C18D11.3 (Fcf2 domain-containing protein) in Caenorhabditis elegans

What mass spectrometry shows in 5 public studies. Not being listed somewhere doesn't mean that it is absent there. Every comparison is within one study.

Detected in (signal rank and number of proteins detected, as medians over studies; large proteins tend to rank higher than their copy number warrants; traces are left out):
• gonad | no. 1500 of 2700 (1 study)
• whole body | no. 3800 of 5700 (2 studies, 3400 to 4200)

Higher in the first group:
• whole adult C. elegans worms; day 5 vs day 1 of adulthood, wild type: 2.2× (n=4)
• whole adult Caenorhabditis elegans worms fed E. coli HT115; ncl-1 RNAi vs control RNAi at adult day 6: 1.8× (n=5)
• whole adult Caenorhabditis elegans worms fed E. coli HT115; ncl-1 RNAi vs control RNAi at adult day 12: 2.9× (n=5)

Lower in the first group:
• whole adult Caenorhabditis elegans worms fed E. coli HT115; tif-1A RNAi vs control RNAi at adult day 12: 1.9× (n=5)
• whole adult Caenorhabditis elegans worms fed E. coli HT115; adult day 12 vs adult day 2, both control RNAi: 2.1× (n=5)